Sus scrofa ACE2 – Angiotensin-converting enzyme

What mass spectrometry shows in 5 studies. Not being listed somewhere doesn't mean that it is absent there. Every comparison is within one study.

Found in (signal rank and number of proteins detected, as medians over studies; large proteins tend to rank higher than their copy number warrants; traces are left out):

ileal contents — #82 of 270 (1 study)
kidney — #520 of 3300 (1 study)
jejunum — #720 of 3500 (1 study)
liver — #2300 of 5600 (1 study)
endometrium — #2400 of 5100 (1 study)

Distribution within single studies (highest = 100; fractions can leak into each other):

jejunum 100, distal colon 50, proximal colon 45

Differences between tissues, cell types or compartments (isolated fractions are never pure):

gastrointestinal mucus of adult pig | jejunum vs proximal colon | 2.1-fold higher (n=3)